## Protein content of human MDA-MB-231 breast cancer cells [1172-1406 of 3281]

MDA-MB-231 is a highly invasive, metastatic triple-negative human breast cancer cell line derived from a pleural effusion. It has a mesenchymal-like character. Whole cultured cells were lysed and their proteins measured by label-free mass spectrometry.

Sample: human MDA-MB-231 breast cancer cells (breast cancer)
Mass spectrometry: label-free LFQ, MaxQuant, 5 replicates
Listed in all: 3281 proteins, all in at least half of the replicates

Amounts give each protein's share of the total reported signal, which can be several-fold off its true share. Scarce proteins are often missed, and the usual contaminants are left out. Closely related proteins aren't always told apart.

| symbol | accession | protein name | abundance (%) | detected in |
| --- | --- | --- | --- | --- |
| MBNL1 | Q9NR56 | Muscleblind-like protein 1 | 0.012 | 5/5 |
| LEMD2 | Q8NC56 | LEM domain-containing protein 2 | 0.012 | 5/5 |
| BCLAF1 | Q9NYF8 | Bcl-2-associated transcription factor 1 | 0.012 | 5/5 |
| UBE2E1 | P51965 | Ubiquitin-conjugating enzyme E2 E1 | 0.012 | 5/5 |
| UBE2D3/UBE2D2 | P61077 | Ubiquitin-conjugating enzyme E2 D3 | 0.012 | 5/5 |
| LYAR | Q9NX58 | Cell growth-regulating nucleolar protein | 0.012 | 5/5 |
| VPS4B | O75351 | Vacuolar protein sorting-associated protein 4B | 0.012 | 5/5 |
| CMBL | Q96DG6 | Carboxymethylenebutenolidase homolog | 0.012 | 5/5 |
| MCM6 | Q14566 | DNA replication licensing factor MCM6 | 0.012 | 5/5 |
| UAP1 | Q16222 | UDP-N-acetylhexosamine pyrophosphorylase | 0.012 | 5/5 |
| GNPNAT1 | Q96EK6 | Glucosamine 6-phosphate N-acetyltransferase | 0.012 | 5/5 |
| LPP | Q93052 | Lipoma-preferred partner | 0.012 | 5/5 |
| PRPS2 | P11908 | Ribose-phosphate pyrophosphokinase 2 | 0.012 | 5/5 |
| BCCIP | Q9P287 | BRCA2 and CDKN1A-interacting protein | 0.012 | 5/5 |
| PCNP | Q8WW12 | PEST proteolytic signal-containing nuclear protein | 0.012 | 5/5 |
| SH3GLB2 | Q9NR46 | Endophilin-B2 | 0.012 | 5/5 |
| MAP2K1 | Q02750 | Dual specificity mitogen-activated protein kinase kinase 1 | 0.012 | 5/5 |
| EMD | P50402 | Emerin | 0.012 | 5/5 |
| MOB1A/MOB1B | Q9H8S9 | MOB kinase activator 1A | 0.012 | 5/5 |
| MTCH2 | Q9Y6C9 | Mitochondrial carrier homolog 2 | 0.012 | 5/5 |
| SF3A1 | Q15459 | Splicing factor 3A subunit 1 | 0.012 | 5/5 |
| CTNNA1 | P35221 | Catenin alpha-1 | 0.012 | 5/5 |
| DECR1 | Q16698 | 2,4-dienoyl-CoA reductase [(3E)-enoyl-CoA-producing], mitochondrial | 0.012 | 5/5 |
| ESYT2 | A0FGR8 | Extended synaptotagmin-2 | 0.012 | 5/5 |
| HSD17B11 | Q8NBQ5 | Estradiol 17-beta-dehydrogenase 11 | 0.012 | 5/5 |
| STX7 | O15400 | Syntaxin-7 | 0.012 | 5/5 |
| ADSS2 | P30520 | Adenylosuccinate synthetase isozyme 2 | 0.012 | 5/5 |
| RSL1D1 | O76021 | Ribosomal L1 domain-containing protein 1 | 0.012 | 5/5 |
| TPR | P12270 | Nucleoprotein TPR | 0.012 | 5/5 |
| BST2 | Q10589 | Bone marrow stromal antigen 2 | 0.012 | 3/5 |
| MLEC | Q14165 | Malectin | 0.012 | 5/5 |
| COLGALT1 | Q8NBJ5 | Procollagen galactosyltransferase 1 | 0.012 | 5/5 |
| RAP1GDS1 | P52306 | Rap1 GTPase-GDP dissociation stimulator 1 | 0.012 | 5/5 |
| MAGT1 | Q9H0U3 | Dolichyl-diphosphooligosaccharide--protein glycosyltransferase subunit MAGT1 | 0.012 | 5/5 |
| TMOD3 | Q9NYL9 | Tropomodulin-3 | 0.012 | 5/5 |
| TMED5 | Q9Y3A6 | Transmembrane emp24 domain-containing protein 5 | 0.012 | 5/5 |
| AHCYL1 | O43865 | S-adenosylhomocysteine hydrolase-like protein 1 | 0.012 | 4/5 |
| TMEM43 | Q9BTV4 | Transmembrane protein 43 | 0.012 | 5/5 |
| PCM1 | Q15154 | Pericentriolar material 1 protein | 0.012 | 5/5 |
| PTPA | Q15257 | Serine/threonine-protein phosphatase 2A activator | 0.012 | 5/5 |
| SUMO1 | P63165 | Small ubiquitin-related modifier 1 | 0.012 | 5/5 |
| OGDH | Q02218 | 2-oxoglutarate dehydrogenase complex component E1 | 0.012 | 5/5 |
| CUL4B | Q13620 | Cullin-4B | 0.012 | 5/5 |
| SQOR | Q9Y6N5 | Sulfide:quinone oxidoreductase, mitochondrial | 0.012 | 5/5 |
| NOC3L | Q8WTT2 | Nucleolar complex protein 3 homolog | 0.012 | 5/5 |
| SUCLG1 | P53597 | Succinate--CoA ligase [ADP/GDP-forming] subunit alpha, mitochondrial | 0.012 | 5/5 |
| CSNK2A1 | P68400 | Casein kinase II subunit alpha | 0.012 | 5/5 |
| PPT1 | P50897 | Palmitoyl-protein thioesterase 1 | 0.012 | 5/5 |
| UBE2K | P61086 | Ubiquitin-conjugating enzyme E2 K | 0.012 | 5/5 |
| UBLCP1 | Q8WVY7 | Ubiquitin-like domain-containing CTD phosphatase 1 | 0.012 | 5/5 |
| SRP72 | O76094 | Signal recognition particle subunit SRP72 | 0.012 | 5/5 |
| PFDN5 | Q99471 | Prefoldin subunit 5 | 0.011 | 5/5 |
| ACAT2 | Q9BWD1 | Acetyl-CoA acetyltransferase, cytosolic | 0.011 | 5/5 |
| FAM120A | Q9NZB2 | Constitutive coactivator of PPAR-gamma-like protein 1 | 0.011 | 5/5 |
| PABPN1 | Q86U42 | Polyadenylate-binding protein 2 | 0.011 | 5/5 |
| EIF4A2 | Q14240 | Eukaryotic initiation factor 4A-II | 0.011 | 5/5 |
| ENPP1 | P22413 | Ectonucleotide pyrophosphatase/phosphodiesterase family member 1 | 0.011 | 5/5 |
| TAX1BP3 | O14907 | Tax1-binding protein 3 | 0.011 | 5/5 |
| ROCK2 | O75116 | Rho-associated protein kinase 2 | 0.011 | 5/5 |
| IFI16 | Q16666 | Gamma-interferon-inducible protein 16 | 0.011 | 5/5 |
| MAVS | Q7Z434 | Mitochondrial antiviral-signaling protein | 0.011 | 5/5 |
| SEC31A | O94979 | Protein transport protein Sec31A | 0.011 | 5/5 |
| FIS1 | Q9Y3D6 | Mitochondrial fission 1 protein | 0.011 | 5/5 |
| H1-10 | Q92522 | Histone H1.10 | 0.011 | 5/5 |
| HEXIM1 | O94992 | Protein HEXIM1 | 0.011 | 5/5 |
| GAMT | Q14353 | Guanidinoacetate N-methyltransferase | 0.011 | 5/5 |
| ETFA | P13804 | Electron transfer flavoprotein subunit alpha, mitochondrial | 0.011 | 5/5 |
| SEC23B | Q15437 | Protein transport protein Sec23B | 0.011 | 5/5 |
| PSMD5 | Q16401 | 26S proteasome non-ATPase regulatory subunit 5 | 0.011 | 5/5 |
| NSF | P46459 | Vesicle-fusing ATPase | 0.011 | 5/5 |
| SNX1 | Q13596 | Sorting nexin-1 | 0.011 | 5/5 |
| PALM2AKAP2 | Q9Y2D5 | PALM2-AKAP2 fusion protein | 0.011 | 5/5 |
| TOMM70 | O94826 | Mitochondrial import receptor subunit TOM70 | 0.011 | 5/5 |
| ECE1 | P42892 | Endothelin-converting enzyme 1 | 0.011 | 5/5 |
| RBM4 | Q9BWF3 | RNA-binding protein 4 | 0.011 | 5/5 |
| HGS | O14964 | Hepatocyte growth factor-regulated tyrosine kinase substrate | 0.011 | 5/5 |
| AP2S1 | P53680 | AP-2 complex subunit sigma | 0.011 | 5/5 |
| GRB2 | P62993 | Growth factor receptor-bound protein 2 | 0.011 | 5/5 |
| SRPK1 | Q96SB4 | SRSF protein kinase 1 | 0.011 | 5/5 |
| RAB18 | Q9NP72 | Ras-related protein Rab-18 | 0.011 | 5/5 |
| CNPY3 | Q9BT09 | Protein canopy homolog 3 | 0.011 | 5/5 |
| FSCN1 | Q16658 | Fascin | 0.011 | 5/5 |
| TWF1 | Q12792 | Twinfilin-1 | 0.011 | 5/5 |
| UACA | Q9BZF9 | Uveal autoantigen with coiled-coil domains and ankyrin repeats | 0.011 | 5/5 |
| EHD2 | Q9NZN4 | EH domain-containing protein 2 | 0.011 | 5/5 |
| AARS1 | P49588 | Alanine--tRNA ligase, cytoplasmic | 0.011 | 5/5 |
| GNPDA1 | P46926 | Glucosamine-6-phosphate deaminase 1 | 0.011 | 5/5 |
| OCIAD2 | Q56VL3 | OCIA domain-containing protein 2 | 0.011 | 5/5 |
| ACO1 | P21399 | Cytoplasmic aconitate hydratase | 0.011 | 5/5 |
| SNX3 | O60493 | Sorting nexin-3 | 0.011 | 5/5 |
| AGPS | O00116 | Alkyldihydroxyacetonephosphate synthase, peroxisomal | 0.011 | 5/5 |
| MSH6 | P52701 | DNA mismatch repair protein Msh6 | 0.011 | 5/5 |
| TOMM34 | Q15785 | Mitochondrial import receptor subunit TOM34 | 0.011 | 5/5 |
| MAT2B | Q9NZL9 | Methionine adenosyltransferase 2 subunit beta | 0.011 | 5/5 |
| IARS2 | Q9NSE4 | Isoleucine--tRNA ligase, mitochondrial | 0.011 | 5/5 |
| ACSL4 | O60488 | Long-chain-fatty-acid--CoA ligase 4 | 0.011 | 5/5 |
| PARVA | Q9NVD7 | Alpha-parvin | 0.011 | 5/5 |
| UPF1 | Q92900 | Regulator of nonsense transcripts 1 | 0.011 | 5/5 |
| UBAP2L | Q14157 | Ubiquitin-associated protein 2-like | 0.011 | 5/5 |
| HSD17B4 | P51659 | Peroxisomal multifunctional enzyme type 2 | 0.011 | 5/5 |
| ZRANB2 | O95218 | Zinc finger Ran-binding domain-containing protein 2 | 0.011 | 5/5 |
| STAU1 | O95793 | Double-stranded RNA-binding protein Staufen homolog 1 | 0.011 | 5/5 |
| GNAI3 | P08754 | Guanine nucleotide-binding protein G(i) subunit alpha-3 | 0.011 | 5/5 |
| FLOT1 | O75955 | Flotillin-1 | 0.011 | 5/5 |
| CHP1 | Q99653 | Calcineurin B homologous protein 1 | 0.011 | 5/5 |
| SNRNP200 | O75643 | U5 small nuclear ribonucleoprotein 200 kDa helicase | 0.011 | 5/5 |
| ECH1 | Q13011 | Delta(3,5)-Delta(2,4)-dienoyl-CoA isomerase, mitochondrial | 0.011 | 5/5 |
| NUCB2 | P80303 | Nucleobindin-2 | 0.011 | 5/5 |
| MYH10 | P35580 | Myosin-10 | 0.011 | 5/5 |
| SF3A2 | Q15428 | Splicing factor 3A subunit 2 | 0.011 | 5/5 |
| COPS4 | Q9BT78 | COP9 signalosome complex subunit 4 | 0.011 | 5/5 |
| MRTO4 | Q9UKD2 | mRNA turnover protein 4 homolog | 0.011 | 5/5 |
| PDCD6 | O75340 | Programmed cell death protein 6 | 0.011 | 5/5 |
| FKBP8 | Q14318 | Peptidyl-prolyl cis-trans isomerase FKBP8 | 0.011 | 5/5 |
| GALNT2 | Q10471 | Polypeptide N-acetylgalactosaminyltransferase 2 | 0.011 | 5/5 |
| MCM4 | P33991 | DNA replication licensing factor MCM4 | 0.011 | 5/5 |
| RRM2 | P31350 | Ribonucleoside-diphosphate reductase subunit M2 | 0.011 | 5/5 |
| TUBB3 | Q13509 | Tubulin beta-3 chain | 0.011 | 5/5 |
| RHOC | P08134 | Rho-related GTP-binding protein RhoC | 0.011 | 5/5 |
| NPLOC4 | Q8TAT6 | Nuclear protein localization protein 4 homolog | 0.011 | 5/5 |
| HTRA1 | Q92743 | Serine protease HTRA1 | 0.011 | 5/5 |
| HINT2 | Q9BX68 | Adenosine 5'-monophosphoramidase HINT2 | 0.011 | 5/5 |
| ACTR1B | P42025 | Beta-centractin | 0.011 | 5/5 |
| MCTS1 | Q9ULC4 | Malignant T-cell-amplified sequence 1 | 0.011 | 5/5 |
| DHFR | P00374 | Dihydrofolate reductase | 0.011 | 4/5 |
| PTPN11 | Q06124 | Tyrosine-protein phosphatase non-receptor type 11 | 0.011 | 5/5 |
| GPD2 | P43304 | Glycerol-3-phosphate dehydrogenase, mitochondrial | 0.011 | 5/5 |
| CAT | P04040 | Catalase | 0.011 | 5/5 |
| ALDH2 | P05091 | Aldehyde dehydrogenase, mitochondrial | 0.011 | 5/5 |
| RO60 | P10155 | RNA-binding protein RO60 | 0.011 | 5/5 |
| PML | P29590 | Protein PML | 0.011 | 5/5 |
| UBE2L3 | P68036 | Ubiquitin-conjugating enzyme E2 L3 | 0.011 | 5/5 |
| CAVIN3 | Q969G5 | Caveolae-associated protein 3 | 0.011 | 5/5 |
| UBE2V2 | Q15819 | Ubiquitin-conjugating enzyme E2 variant 2 | 0.011 | 4/5 |
| FAM50A | Q14320 | Protein FAM50A | 0.011 | 5/5 |
| MMGT1 | Q8N4V1 | ER membrane protein complex subunit 5 | 0.011 | 4/5 |
| GHITM | Q9H3K2 | Growth hormone-inducible transmembrane protein | 0.01 | 5/5 |
| ADRM1 | Q16186 | Proteasomal ubiquitin receptor ADRM1 | 0.01 | 5/5 |
| AIMP2 | Q13155 | Aminoacyl tRNA synthase complex-interacting multifunctional protein 2 | 0.01 | 5/5 |
| POFUT1 | Q9H488 | GDP-fucose protein O-fucosyltransferase 1 | 0.01 | 5/5 |
| SMC2 | O95347 | Structural maintenance of chromosomes protein 2 | 0.01 | 5/5 |
| PLRG1 | O43660 | Pleiotropic regulator 1 | 0.01 | 5/5 |
| LONP1 | P36776 | Lon protease homolog, mitochondrial | 0.01 | 5/5 |
| FHL2 | Q14192 | Four and a half LIM domains protein 2 | 0.01 | 5/5 |
| DIABLO | Q9NR28 | Diablo IAP-binding mitochondrial protein | 0.01 | 5/5 |
| USP9X | Q93008 | Ubiquitin carboxyl-terminal hydrolase 9X | 0.01 | 5/5 |
| CARHSP1 | Q9Y2V2 | Calcium-regulated heat-stable protein 1 | 0.01 | 5/5 |
| YAP1 | P46937 | Transcriptional coactivator YAP1 | 0.01 | 5/5 |
| SH3GLB1 | Q9Y371 | Endophilin-B1 | 0.01 | 5/5 |
| CLPP | Q16740 | ATP-dependent Clp protease proteolytic subunit, mitochondrial | 0.01 | 5/5 |
| NAXE | Q8NCW5 | NAD(P)H-hydrate epimerase | 0.01 | 5/5 |
| MAPK14 | Q16539 | Mitogen-activated protein kinase 14 | 0.01 | 5/5 |
| STAT1 | P42224 | Signal transducer and activator of transcription 1-alpha/beta | 0.01 | 5/5 |
| PELP1 | Q8IZL8 | Proline-, glutamic acid- and leucine-rich protein 1 | 0.01 | 5/5 |
| NUP62 | P37198 | Nuclear pore glycoprotein p62 | 0.01 | 5/5 |
| NNMT | P40261 | Nicotinamide N-methyltransferase | 0.01 | 5/5 |
| UCHL5 | Q9Y5K5 | Ubiquitin carboxyl-terminal hydrolase isozyme L5 | 0.01 | 5/5 |
| DCTD | P32321 | Deoxycytidylate deaminase | 0.01 | 5/5 |
| UFM1 | P61960 | Ubiquitin-fold modifier 1 | 0.01 | 5/5 |
| MELTF | P08582 | Melanotransferrin | 0.01 | 5/5 |
| SRRM1 | Q8IYB3 | Serine/arginine repetitive matrix protein 1 | 0.01 | 5/5 |
| PPP5C | P53041 | Serine/threonine-protein phosphatase 5 | 0.01 | 5/5 |
| ROCK1 | Q13464 | Rho-associated protein kinase 1 | 0.01 | 5/5 |
| CSNK2B | P67870 | Casein kinase II subunit beta | 0.01 | 5/5 |
| MKI67 | P46013 | Proliferation marker protein Ki-67 | 0.01 | 5/5 |
| CCAR2 | Q8N163 | Cell cycle and apoptosis regulator protein 2 | 0.01 | 5/5 |
| RBX1 | P62877 | E3 ubiquitin-protein ligase RBX1 | 0.01 | 5/5 |
| CD82 | P27701 | CD82 antigen | 0.01 | 5/5 |
| POLR1C | O15160 | DNA-directed RNA polymerases I and III subunit RPAC1 | 0.01 | 5/5 |
| GIPC1 | O14908 | PDZ domain-containing protein GIPC1 | 0.01 | 5/5 |
| CHERP | Q8IWX8 | Calcium homeostasis endoplasmic reticulum protein | 0.01 | 5/5 |
| MPDU1 | O75352 | Mannose-P-dolichol utilization defect 1 protein | 0.01 | 5/5 |
| SPATS2L | Q9NUQ6 | SPATS2-like protein | 0.01 | 5/5 |
| CLINT1 | A0A0S2Z5H3 | Clathrin interactor 1 isoform 2 | 0.01 | 5/5 |
| ALG1 | Q9BT22 | Chitobiosyldiphosphodolichol beta-mannosyltransferase | 0.01 | 5/5 |
| AP3S1 | Q92572 | AP-3 complex subunit sigma-1 | 0.01 | 5/5 |
| RELA | Q04206 | Transcription factor p65 | 0.01 | 5/5 |
| AIFM1 | O95831 | Apoptosis-inducing factor 1, mitochondrial | 0.01 | 5/5 |
| SLK | Q9H2G2 | STE20-like serine/threonine-protein kinase | 0.01 | 5/5 |
| CISD2 | Q8N5K1 | CDGSH iron-sulfur domain-containing protein 2 | 0.01 | 5/5 |
| CD55 | P08174 | Complement decay-accelerating factor | 0.01 | 5/5 |
| TOR1AIP1 | J3KN66 | Torsin-1A-interacting protein 1 | 0.01 | 5/5 |
| ECI1 | P42126 | Enoyl-CoA delta isomerase 1, mitochondrial | 0.01 | 5/5 |
| SACM1L | Q9NTJ5 | Phosphatidylinositol-3-phosphatase SAC1 | 0.0099 | 5/5 |
| NMT1 | P30419 | Glycylpeptide N-tetradecanoyltransferase 1 | 0.0099 | 5/5 |
| FTSJ3 | Q8IY81 | pre-rRNA 2'-O-ribose RNA methyltransferase FTSJ3 | 0.0099 | 5/5 |
| NUCB1 | Q02818 | Nucleobindin-1 | 0.0099 | 5/5 |
| GSTM1 | P09488 | Glutathione S-transferase Mu 1 | 0.0099 | 5/5 |
| MGST3 | O14880 | Glutathione S-transferase 3, mitochondrial | 0.0099 | 5/5 |
| SNX6 | Q9UNH7 | Sorting nexin-6 | 0.0099 | 5/5 |
| NOP58 | Q9Y2X3 | Nucleolar protein 58 | 0.0099 | 5/5 |
| GCN1 | Q92616 | Stalled ribosome sensor GCN1 | 0.0098 | 5/5 |
| GET3 | O43681 | ATPase GET3 | 0.0098 | 5/5 |
| MCM5 | P33992 | DNA replication licensing factor MCM5 | 0.0098 | 5/5 |
| SOAT1 | P35610 | Sterol O-acyltransferase 1 | 0.0098 | 5/5 |
| SURF4 | O15260 | Surfeit locus protein 4 | 0.0098 | 5/5 |
| FARSB | Q9NSD9 | Phenylalanine--tRNA ligase beta subunit | 0.0098 | 5/5 |
| PAIP1 | Q9H074 | Polyadenylate-binding protein-interacting protein 1 | 0.0098 | 5/5 |
| TIPRL | O75663 | TIP41-like protein | 0.0098 | 5/5 |
| CRIP2 | P52943 | Cysteine-rich protein 2 | 0.0098 | 5/5 |
| BZW2 | Q9Y6E2 | eIF5-mimic protein 1 | 0.0098 | 5/5 |
| LAMP2 | P13473 | Lysosome-associated membrane glycoprotein 2 | 0.0097 | 5/5 |
| SMNDC1 | O75940 | Survival of motor neuron-related-splicing factor 30 | 0.0097 | 5/5 |
| ACIN1 | Q9UKV3 | Apoptotic chromatin condensation inducer in the nucleus | 0.0097 | 5/5 |
| DNAJB11 | Q9UBS4 | DnaJ homolog subfamily B member 11 | 0.0097 | 5/5 |
| AFDN | P55196 | Afadin | 0.0097 | 5/5 |
| PRMT5 | O14744 | Protein arginine N-methyltransferase 5 | 0.0097 | 5/5 |
| NCAPD2 | Q15021 | Condensin complex subunit 1 | 0.0097 | 5/5 |
| CNP | P09543 | 2',3'-cyclic-nucleotide 3'-phosphodiesterase | 0.0097 | 5/5 |
| EIF2B1 | Q14232 | Translation initiation factor eIF2B subunit alpha | 0.0096 | 5/5 |
| SMC3 | Q9UQE7 | Structural maintenance of chromosomes protein 3 | 0.0096 | 5/5 |
| NDUFB11 | Q9NX14 | NADH dehydrogenase [ubiquinone] 1 beta subcomplex subunit 11, mitochondrial | 0.0096 | 5/5 |
| EIF3K | Q9UBQ5 | Eukaryotic translation initiation factor 3 subunit K | 0.0096 | 5/5 |
| DERL1 | Q9BUN8 | Derlin-1 | 0.0096 | 5/5 |
| CRK | P46108 | Adapter molecule crk | 0.0096 | 5/5 |
| WDR12 | Q9GZL7 | Ribosome biogenesis protein WDR12 | 0.0096 | 5/5 |
| RAPH1 | Q70E73 | Ras-associated and pleckstrin homology domains-containing protein 1 | 0.0096 | 5/5 |
| UBA2 | Q9UBT2 | SUMO-activating enzyme subunit 2 | 0.0096 | 5/5 |
| CTNND1 | O60716 | Catenin delta-1 | 0.0096 | 5/5 |
| PAWR | Q96IZ0 | PRKC apoptosis WT1 regulator protein | 0.0096 | 5/5 |
| IGFBP7 | Q16270 | Insulin-like growth factor-binding protein 7 | 0.0095 | 5/5 |
| PSIP1 | O75475 | PC4 and SFRS1-interacting protein | 0.0095 | 5/5 |
| ATP6V1A | P38606 | V-type proton ATPase catalytic subunit A | 0.0095 | 5/5 |
| PALLD | Q8WX93 | Palladin | 0.0095 | 5/5 |
| TMEM263 | Q8WUH6 | Transmembrane protein 263 | 0.0095 | 5/5 |
| AP3B1 | O00203 | AP-3 complex subunit beta-1 | 0.0095 | 5/5 |
| ECPAS | Q5VYK3 | Proteasome adapter and scaffold protein ECM29 | 0.0095 | 5/5 |
| TCEA1 | P23193 | Transcription elongation factor A protein 1 | 0.0095 | 5/5 |
| BIN1 | O00499 | Myc box-dependent-interacting protein 1 | 0.0094 | 5/5 |
| ARPC1A | Q92747 | Actin-related protein 2/3 complex subunit 1A | 0.0094 | 4/5 |
| DKC1 | O60832 | H/ACA ribonucleoprotein complex subunit DKC1 | 0.0094 | 5/5 |
| TXNDC12 | O95881 | Thioredoxin domain-containing protein 12 | 0.0094 | 5/5 |
| SCCPDH | Q8NBX0 | Saccharopine dehydrogenase-like oxidoreductase | 0.0094 | 5/5 |
| TJP2 | Q9UDY2 | Tight junction protein 2 | 0.0094 | 5/5 |
| CHLSN | Q9BRJ6 | Protein cholesin | 0.0094 | 5/5 |